## ubiE (Demethylmenaquinone methyltransferase) in Helicobacter pylori

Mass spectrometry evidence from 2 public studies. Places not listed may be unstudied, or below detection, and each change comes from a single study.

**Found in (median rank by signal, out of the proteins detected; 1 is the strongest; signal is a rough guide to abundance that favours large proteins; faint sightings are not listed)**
- cultured cells: #1200 of 1900 (2 studies, 590 to 1800)

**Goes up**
- trypsin shaving vs no trypsin, 10 min, unfixed cells, in shaving supernatant of live Helicobacter pylori strain J99 cells: 5.3-fold (n=4)
- trypsin shaving vs no trypsin, 20 min, unfixed cells, in shaving supernatant of live Helicobacter pylori strain J99 cells: 3.7-fold (n=4)
- trypsin shaving vs no trypsin, 30 min, unfixed cells, in shaving supernatant of live Helicobacter pylori strain J99 cells: 2.7-fold (n=4)